SQSTM1 (p62) proximity interactome in human HEK-293T cells: TurboID::SQSTM1 versus TurboID alone

HEK-293T cells were transduced with lentivirus expressing the biotin ligase TurboID, either fused to the autophagy receptor SQSTM1 (p62) or on its own. After a short biotin pulse, biotinylated proteins were captured on streptavidin beads and identified by label-free mass spectrometry. Proteins enriched with the fusion over free TurboID are candidate neighbours of SQSTM1, which links ubiquitinated cargo to LC3 during selective autophagy and binds partners through its PB1, LIR, KIR and UBA domains.

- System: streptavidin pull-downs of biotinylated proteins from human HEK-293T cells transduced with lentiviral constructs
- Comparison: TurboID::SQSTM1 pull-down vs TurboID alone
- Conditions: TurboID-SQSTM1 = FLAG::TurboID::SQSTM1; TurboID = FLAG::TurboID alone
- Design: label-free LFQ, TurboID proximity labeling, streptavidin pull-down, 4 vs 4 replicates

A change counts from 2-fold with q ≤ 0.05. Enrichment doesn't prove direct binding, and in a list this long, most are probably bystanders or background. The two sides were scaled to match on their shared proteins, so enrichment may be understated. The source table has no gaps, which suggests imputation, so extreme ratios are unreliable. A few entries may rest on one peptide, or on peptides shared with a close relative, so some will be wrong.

Of 1698 proteins tested, 241 were enriched.

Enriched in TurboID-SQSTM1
Gene,Description,Fold change,Replicates agreeing
SQSTM1,Sequestosome-1,7900×,4/4
KEAP1,Kelch-like ECH-associated protein 1,180×,4/4
CEP85,Centrosomal protein of 85 kDa,110×,4/4
SYNRG,Synergin gamma,75×,4/4
MAGED1,Melanoma-associated antigen D1,53×,4/4
PDLIM3,PDZ and LIM domain protein 3,42×,4/4
PRKCI,Protein kinase C iota type,35×,4/4
XRN1,5'-3' exoribonuclease 1,33×,4/4
USP54,Ubiquitin carboxyl-terminal hydrolase 54,28×,4/4
CC2D1A,Coiled-coil and C2 domain-containing protein 1A,20×,4/4
KIAA1671,Uncharacterized protein KIAA1671,19×,4/4
CSPP1,Centrosome and spindle pole-associated protein 1,19×,4/4
MB21D2,Nucleotidyltransferase MB21D2,18×,4/4
CCDC138,Coiled-coil domain-containing protein 138,18×,4/4
OCRL,Inositol polyphosphate 5-phosphatase OCRL,18×,4/4
CIP2A,Protein CIP2A,17×,4/4
TRIM25,E3 ubiquitin/ISG15 ligase TRIM25,16×,4/4
SASS6,Spindle assembly abnormal protein 6 homolog,15×,4/4
SMG7,Nonsense-mediated mRNA decay factor SMG7,15×,4/4
FAM193A,Protein FAM193A,15×,4/4
STEEP1,STING ER exit protein,15×,4/4
TNRC6B,Trinucleotide repeat-containing gene 6B protein,15×,4/4
KANK1,KN motif and ankyrin repeat domain-containing protein 1,15×,4/4
PFN2,Profilin,14×,4/4
PIK3C2A,Phosphatidylinositol 4-phosphate 3-kinase C2 domain-containing subunit alpha,14×,4/4
NECAP2,Adaptin ear-binding coat-associated protein 2,14×,4/4
SAV1,Protein salvador homolog 1,12×,4/4
MYO6,Unconventional myosin-VI,12×,4/4
PDLIM7,PDZ and LIM domain protein 7,12×,4/4
SMAP2,Stromal membrane-associated protein 2,12×,4/4
LYPLA2,Acyl-protein thioesterase 2,12×,4/4
CCDC102A,Coiled-coil domain-containing protein 102A,11×,4/4
N4BP1,NEDD4-binding protein 1,11×,4/4
TAB2,TGF-beta-activated kinase 1 and MAP3K7-binding protein 2,11×,4/4
C1orf198,Uncharacterized protein C1orf198,11×,4/4
AGO2,Protein argonaute-2,10×,4/4
TAB1,TGF-beta-activated kinase 1 and MAP3K7-binding protein 1,10×,4/4
TUBGCP2,Gamma-tubulin complex component 2,10×,4/4
CFAP36,Cilia- and flagella-associated protein 36,10×,4/4
ZCCHC14,Zinc finger CCHC domain-containing protein 14,9.9×,4/4
IRAK1,Interleukin-1 receptor-associated kinase 1,9.9×,4/4
SPART,Spartin,9.8×,4/4
TTF2,Transcription termination factor 2,9.1×,4/4
PHF6,PHD finger protein 6,8.8×,4/4
GRK2,Beta-adrenergic receptor kinase 1,8.6×,4/4
MEIOC,Meiosis-specific coiled-coil domain-containing protein MEIOC,8.5×,4/4
ZFAND6,AN1-type zinc finger protein 6,8.4×,4/4
PKN1,Serine/threonine-protein kinase N1,8.3×,4/4
AMER1,APC membrane recruitment protein 1,8.3×,4/4
GPBP1L1,Vasculin-like protein 1,7.9×,4/4
PJA2,E3 ubiquitin-protein ligase Praja-2,7.8×,4/4
BUB1,Mitotic checkpoint serine/threonine-protein kinase BUB1,7.7×,4/4
CORO7,Coronin-7,7.6×,4/4
XIAP,E3 ubiquitin-protein ligase XIAP,7.5×,4/4
RPS27A,Ubiquitin-ribosomal protein eS31 fusion protein,7.4×,4/4
ESYT2,Extended synaptotagmin-2,7.3×,4/4
NBR1,Next to BRCA1 gene 1 protein,7.2×,4/4
LIMD1,LIM domain-containing protein 1,7.1×,4/4
RAB8A/RAB13,Ras-related protein Rab-8A,6.8×,4/4
ATXN10,Ataxin-10,6.8×,4/4
TNIP1,TNFAIP3-interacting protein 1,6.8×,4/4
APBB1,Amyloid beta precursor protein binding family B member 1,6.8×,4/4
KLHL9,Kelch-like protein 9,6.6×,4/4
FAM222B,Protein FAM222B,6.6×,4/4
GIGYF2,GRB10-interacting GYF protein 2,6.4×,4/4
HELZ,Probable helicase with zinc finger domain,6.4×,4/4
SEC24B,Protein transport protein Sec24B,6.4×,4/4
BUB1B,Mitotic checkpoint serine/threonine-protein kinase BUB1 beta,6.4×,4/4
CLINT1,Clathrin interactor 1,6.3×,4/4
ZFAND5,AN1-type zinc finger protein 5,6.2×,4/4
ASCC3,Activating signal cointegrator 1 complex subunit 3,6.1×,4/4
CCDC50,Coiled-coil domain-containing protein 50,6.1×,4/4
BCAS3,BCAS3 microtubule associated cell migration factor,6.1×,4/4
GEN1,Flap endonuclease GEN homolog 1,6×,4/4
SREK1IP1,Protein SREK1IP1,5.9×,4/4
TRIP6,Thyroid receptor-interacting protein 6,5.9×,4/4
NDUFA8,NADH dehydrogenase [ubiquinone] 1 alpha subcomplex subunit 8,5.8×,4/4
ABLIM1,Actin-binding LIM protein 1,5.7×,4/4
SECISBP2,Selenocysteine insertion sequence-binding protein 2,5.7×,4/4
PLK1,Serine/threonine-protein kinase PLK1,5.7×,4/4
WDFY1,WD repeat and FYVE domain-containing protein 1,5.6×,4/4
MPP1,55 kDa erythrocyte membrane protein,5.5×,4/4
RHEB,GTP-binding protein Rheb,5.2×,4/4
MAP4K5,Mitogen-activated protein kinase kinase kinase kinase 5,5.2×,4/4
MIS18A,Protein Mis18-alpha,5.2×,4/4
PPP1R13L,RelA-associated inhibitor,5.2×,4/4
ARFGAP1,ADP-ribosylation factor GTPase-activating protein 1,5.1×,4/4
YBX1,Y-box-binding protein 1,5.1×,4/4
TIMM23/TIMM23B,Mitochondrial import inner membrane translocase subunit Tim23,5×,4/4
AMOTL1,Angiomotin-like protein 1,5×,4/4
FBRSL1,Fibrosin-1-like protein,5×,4/4
AGFG1,Arf-GAP domain and FG repeat-containing protein 1,5×,4/4
KIAA1191,Putative monooxygenase p33MONOX,4.9×,4/4
YTHDC2,3'-5' RNA helicase YTHDC2,4.9×,4/4
EIF4E2,Eukaryotic translation initiation factor 4E type 2,4.8×,4/4
NYNRIN,Protein NYNRIN,4.8×,4/4
RPS10/RPS10P5,Small ribosomal subunit protein eS10,4.8×,4/4
PDLIM5,PDZ and LIM domain protein 5,4.8×,4/4
FER,Tyrosine-protein kinase Fer,4.7×,4/4
SLC25A1,"Tricarboxylate transport protein, mitochondrial",4.7×,4/4
YEATS4,YEATS domain-containing protein 4,4.7×,4/4
IGBP1,Immunoglobulin-binding protein 1,4.7×,4/4
CDC37,Hsp90 co-chaperone Cdc37,4.7×,4/4
CNOT1,CCR4-NOT transcription complex subunit 1,4.7×,4/4
TRIM9,E3 ubiquitin-protein ligase TRIM9,4.6×,4/4
GPBP1,Vasculin,4.6×,4/4
RAB2A/RAB2B,Ras-related protein Rab-2A,4.6×,4/4
RPF1,Ribosome production factor 1,4.6×,4/4
DNAJC13,DnaJ homolog subfamily C member 13,4.5×,4/4
AURKA,Aurora kinase A,4.5×,4/4
RRM2,Ribonucleoside-diphosphate reductase subunit M2,4.5×,4/4
SAMM50,Sorting and assembly machinery component 50 homolog,4.5×,4/4
ZCCHC17,Zinc finger CCHC domain-containing protein 17,4.5×,4/4
TTK,Dual specificity protein kinase TTK,4.4×,4/4
CSRP2,Cysteine and glycine-rich protein 2,4.4×,4/4
FAU,Ubiquitin-like FUBI-ribosomal protein eS30 fusion protein,4.3×,4/4
PRDX4,Peroxiredoxin-4,4.3×,4/4
NDUFS7,"NADH dehydrogenase [ubiquinone] iron-sulfur protein 7, mitochondrial",4.3×,4/4
MAP3K7,Mitogen-activated protein kinase kinase kinase 7,4.2×,4/4
TBK1,Serine/threonine-protein kinase TBK1,4.2×,4/4
BRCC3,Lys-63-specific deubiquitinase BRCC36,4.2×,4/4
SEC16A,Protein transport protein Sec16A,4.2×,4/4
MTR,Methionine synthase,4.2×,4/4
CCDC43,Coiled-coil domain-containing protein 43,4.2×,4/4
MRPL13,Large ribosomal subunit protein uL13m,4.1×,4/4
CDC27,Cell division cycle protein 27 homolog,4.1×,4/4
ZC3HAV1L,Zinc finger CCCH-type antiviral protein 1-like,4×,4/4
PXN,Paxillin,4×,4/4
SHKBP1,SH3KBP1-binding protein 1,3.9×,4/4
PPP6C,Serine/threonine-protein phosphatase 6 catalytic subunit,3.9×,4/4
SCYL2,SCY1-like protein 2,3.9×,4/4
TNRC6A,Trinucleotide repeat-containing gene 6A protein,3.8×,4/4
MMTAG2,Multiple myeloma tumor-associated protein 2,3.8×,4/4
BCR,Breakpoint cluster region protein,3.8×,4/4
ELP4,Elongator complex protein 4,3.8×,4/4
AZI2,5-azacytidine-induced protein 2,3.8×,4/4
ANAPC1,Anaphase-promoting complex subunit 1,3.8×,4/4
STAM,Signal transducing adapter molecule 1,3.7×,4/4
MAP7D3,MAP7 domain-containing protein 3,3.7×,4/4
KPNA3,Importin subunit alpha-4,3.7×,4/4
MAP1B,Microtubule-associated protein 1B,3.6×,4/4
ANKHD1,Ankyrin repeat and KH domain-containing protein 1,3.6×,4/4
AUTS2,Autism susceptibility gene 2 protein,3.6×,4/4
ARL8A,ADP-ribosylation factor-like protein 8A,3.5×,4/4
NUP37,Nucleoporin Nup37,3.5×,4/4
ALMS1,Centrosome-associated protein ALMS1,3.4×,4/4
RAB1A,Ras-related protein Rab-1A,3.4×,4/4
HEATR5B,HEAT repeat-containing protein 5B,3.4×,4/4
SHB,SH2 domain-containing adapter protein B,3.4×,4/4
TP53BP2,Apoptosis-stimulating of p53 protein 2,3.3×,4/4
ARHGAP8,Rho GTPase-activating protein 8,3.3×,4/4
CNN2,Calponin-2,3.3×,4/4
FLOT1,Flotillin-1,3.3×,4/4
TDP2,Tyrosyl-DNA phosphodiesterase 2,3.3×,4/4
UBAP2L,Ubiquitin-associated protein 2-like,3.2×,4/4
CEP55,Centrosomal protein of 55 kDa,3.2×,4/4
CBL,E3 ubiquitin-protein ligase CBL,3.1×,4/4
TTC9C,Tetratricopeptide repeat protein 9C,3.1×,4/4
CLPB,Mitochondrial disaggregase,3.1×,4/4
ARFGAP3,ADP-ribosylation factor GTPase-activating protein 3,3.1×,4/4
KCTD3,BTB/POZ domain-containing protein KCTD3,3.1×,4/4
HAUS6,HAUS augmin-like complex subunit 6,3.1×,4/4
SNCA,Alpha-synuclein,3×,4/4
KIF14,Kinesin-like protein KIF14,3×,4/4
SHC1,SHC-transforming protein 1,3×,4/4
TMEM160,Transmembrane protein 160,3×,4/4
IRAK4,Interleukin-1 receptor-associated kinase 4,3×,4/4
EDC3,Enhancer of mRNA-decapping protein 3,3×,4/4
TANC1,Protein TANC1,3×,4/4
TM9SF3,Transmembrane 9 superfamily member 3,2.9×,4/4
RAB14,Ras-related protein Rab-14,2.9×,4/4
AHCYL1,S-adenosylhomocysteine hydrolase-like protein 1,2.9×,4/4
AAAS,Aladin,2.9×,4/4
SMAP1,Stromal membrane-associated protein 1,2.9×,4/4
RAB10,Ras-related protein Rab-10,2.9×,4/4
WASL,Actin nucleation-promoting factor WASL,2.9×,4/4
CHUK,Inhibitor of nuclear factor kappa-B kinase subunit alpha,2.9×,4/4
SRP14,Signal recognition particle 14 kDa protein,2.9×,4/4
EPN1,Epsin-1,2.9×,4/4
JADE3/JADE1,Protein Jade-3,2.8×,4/4
SPATA2,Spermatogenesis-associated protein 2,2.8×,4/4
BMP2K,BMP-2-inducible protein kinase,2.8×,4/4
OTUD3,OTU domain-containing protein 3,2.8×,4/4
TNRC6C,Trinucleotide repeat-containing gene 6C protein,2.8×,4/4
GSPT1,Eukaryotic peptide chain release factor GTP-binding subunit ERF3A,2.8×,4/4
DCXR,L-xylulose reductase,2.7×,4/4
MRPL23,Large ribosomal subunit protein uL23m,2.7×,4/4
ARHGAP35,Rho GTPase-activating protein 35,2.7×,4/4
MRPS22,Small ribosomal subunit protein mS22,2.7×,4/4
CCNB1,G2/mitotic-specific cyclin-B1,2.7×,4/4
SIMC1,SUMO-interacting motif-containing protein 1,2.7×,4/4
DYNLL1/DYNLL2,"Dynein light chain 1, cytoplasmic",2.7×,4/4
TAX1BP1,Tax1-binding protein 1,2.6×,4/4
ARFGAP2,ADP-ribosylation factor GTPase-activating protein 2,2.6×,4/4
MED15,Mediator of RNA polymerase II transcription subunit 15,2.6×,4/4
ZNF512,Zinc finger protein 512,2.6×,4/4
CDK2,Cyclin-dependent kinase 2,2.6×,4/4
PSMA4,Proteasome subunit alpha type-4,2.6×,4/4
PLAA,Phospholipase A-2-activating protein,2.6×,4/4
NFX1,Transcriptional repressor NF-X1,2.5×,4/4
SPRTN,DNA-dependent metalloprotease SPRTN,2.5×,4/4
SKA3,Spindle and kinetochore-associated protein 3,2.5×,4/4
GTF2H2C/GTF2H2,General transcription factor IIH subunit 2-like protein,2.5×,4/4
TBRG4,FAST kinase domain-containing protein 4,2.5×,4/4
GSPT2,Eukaryotic peptide chain release factor GTP-binding subunit ERF3B,2.5×,4/4
PJA1,E3 ubiquitin-protein ligase Praja-1,2.5×,4/4
RACK1,Small ribosomal subunit protein RACK1,2.4×,4/4
NKAP/NKAPL,NF-kappa-B-activating protein,2.4×,4/4
RIOK3,Serine/threonine-protein kinase RIO3,2.4×,4/4
CSNK1E/CSNK1D,Casein kinase I isoform epsilon,2.4×,4/4
TAGLN2,Transgelin-2,2.4×,4/4
NAV1,Neuron navigator 1,2.3×,4/4
CPEB4,Cytoplasmic polyadenylation element-binding protein 4,2.3×,4/4
SNAP29,Synaptosomal-associated protein 29,2.3×,4/4
SYAP1,Synapse-associated protein 1,2.3×,4/4
SLC25A10,Mitochondrial dicarboxylate carrier,2.3×,4/4
NDUFA13,NADH dehydrogenase [ubiquinone] 1 alpha subcomplex subunit 13,2.2×,4/4
JPT2,Jupiter microtubule associated homolog 2,2.2×,4/4
COMMD8,COMM domain-containing protein 8,2.2×,4/4
OBSL1,Obscurin-like protein 1,2.2×,4/4
UPF1,Regulator of nonsense transcripts 1,2.2×,4/4
RNF214,RING finger protein 214,2.2×,4/4
MTRR,Methionine synthase reductase,2.2×,4/4
AMOT,Angiomotin,2.2×,4/4
MAPRE2,Microtubule-associated protein RP/EB family member 2,2.1×,4/4
CELF1,CUGBP Elav-like family member 1,2.1×,4/4
WDR75,WD repeat-containing protein 75,2.1×,4/4
ENSA,Alpha-endosulfine,2.1×,4/4
CNOT4,CCR4-NOT transcription complex subunit 4,2.1×,4/4
RIPK1,Receptor-interacting serine/threonine-protein kinase 1,2.1×,4/4
SEC24C,Protein transport protein Sec24C,2.1×,4/4
FERMT2,Fermitin family homolog 2,2.1×,4/4
OTUD4,OTU domain-containing protein 4,2.1×,4/4
YTHDF2,YTH domain-containing family protein 2,2.1×,4/4
TK1,"Thymidine kinase, cytosolic",2.1×,4/4
SLC16A1,Monocarboxylate transporter 1,2.1×,4/4
MRPS34,Small ribosomal subunit protein mS34,2.1×,4/4
DARS2,"Aspartate--tRNA ligase, mitochondrial",2×,4/4
SLC25A11,Mitochondrial 2-oxoglutarate/malate carrier protein,2×,4/4
EIF4G2,Eukaryotic translation initiation factor 4 gamma 2,2×,4/4
ERCC6L,DNA excision repair protein ERCC-6-like,2×,4/4

SQSTM1 tops the list because the bait labels itself, followed by established partners such as KEAP1, which binds the KIR motif, and the PB1-domain partner PRKCI. Several centrosome and spindle proteins (CEP85, CSPP1, SASS6) and RNA-silencing or decay factors (XRN1, TNRC6B, SMG7) also rank high, as does SYNRG, which the study confirmed by co-immunoprecipitation. Proximity labeling marks proteins that come near an overexpressed fusion protein, so not every enriched protein binds SQSTM1 directly.